## Thiol-dependent reductase 1 (LMXM_32_0240) in Leishmania mexicana

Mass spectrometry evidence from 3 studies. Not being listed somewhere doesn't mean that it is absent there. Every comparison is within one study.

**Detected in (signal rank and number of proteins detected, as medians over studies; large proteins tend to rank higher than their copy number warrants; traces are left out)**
  cultured cells | #230 of 500 (1 study)

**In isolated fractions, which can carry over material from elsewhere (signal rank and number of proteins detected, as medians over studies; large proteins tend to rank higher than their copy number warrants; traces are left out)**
  metacyclic promastigotes, flagella (Leishmania amazonensis with Leishmania mexicana with Leishmania infantum) | #1300 of 9100 (1 study)

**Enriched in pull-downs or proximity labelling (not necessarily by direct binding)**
  probe 1 pull-down vs DMSO no-probe control — live Leishmania mexicana promastigotes, streptavidin pull-down after click-chemistry labelling — 2.6x (n=2)